== RNA binding protein fox-1 homolog 3 (Rbfox3), Mus musculus [Q8BIF2] ==

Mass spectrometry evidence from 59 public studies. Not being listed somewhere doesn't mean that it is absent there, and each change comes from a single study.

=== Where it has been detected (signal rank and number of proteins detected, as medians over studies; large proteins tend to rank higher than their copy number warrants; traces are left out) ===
  quadriceps muscle: rank 860 of 3100 (1 study)
  dentate gyrus granule cell layer: rank 1300 of 3700 (1 study)
  cerebellum: rank 2000 of 5700 (8 studies, middle half 1600 to 3000)
  dorsal root ganglion: rank 2700 of 8800 (2 studies)
  hippocampal CA pyramidal cell layer: rank 1900 of 3800 (1 study)
  cerebral cortex: rank 2600 of 6700 (8 studies, middle half 2400 to 2800)
  dentate gyrus: rank 2000 of 3800 (2 studies, 1900 to 2100)
  prefrontal cortex: rank 2600 of 6400 (1 study)
  hippocampus: rank 2600 of 5700 (14 studies, middle half 2300 to 3200)
  thalamus: rank 3200 of 8800 (1 study)
  spinal cord: rank 2500 of 5300 (2 studies, 2000 to 3000)
  brain: rank 2700 of 6000 (18 studies, middle half 2400 to 3500)
  frontal cortex: rank 2700 of 4200 (1 study)
  striatum: rank 3800 of 7800 (1 study)
  hippocampal neurons: rank 4800 of 8000 (1 study)
  primary neurons: rank 6000 of 9200 (1 study)

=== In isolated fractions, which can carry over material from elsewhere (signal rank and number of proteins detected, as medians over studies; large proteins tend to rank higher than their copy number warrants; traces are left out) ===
  brain, nucleus: rank 360 of 3100 (1 study)
  brain, pericentric heterochromatin: rank 420 of 2800 (1 study)
  cerebral cortex, cytosol: rank 1900 of 8200 (1 study)

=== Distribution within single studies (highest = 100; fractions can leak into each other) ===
  kidney 100, liver 16, brain 9
  cerebellum 100, cerebral cortex 47, hippocampus 38
  brain 100, liver 13, kidney 11
  dorsal root ganglion 100, dorsal spinal cord 50

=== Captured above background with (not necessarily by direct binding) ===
  RNA-bound peptides from brain cells of 12-week-old wild-type and R6/2 Huntington's disease model mice; UV cross-linked vs non-cross-linked, wild type: 510x (n=5)
  RNA-bound peptides from brain cells of 12-week-old wild-type and R6/2 Huntington's disease model mice; UV cross-linked vs non-cross-linked, R6/2 model: 650x (n=5)

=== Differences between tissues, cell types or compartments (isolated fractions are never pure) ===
  Mus musculus; cerebellum vs frontal cortex: 2.3x higher (n=8)
  Mus musculus; dentate gyrus granule cells vs CA pyramidal cells: 1.9x higher (n=2)
  Mus musculus; dorsal spinal cord vs dorsal root ganglia: 2x lower (n=6)
  Mus musculus; kidney vs brain: 11x higher (n=2)
  Mus musculus; kidney vs brain: 9x lower (n=2)
  Mus musculus; liver vs brain: 7.8x lower (n=2)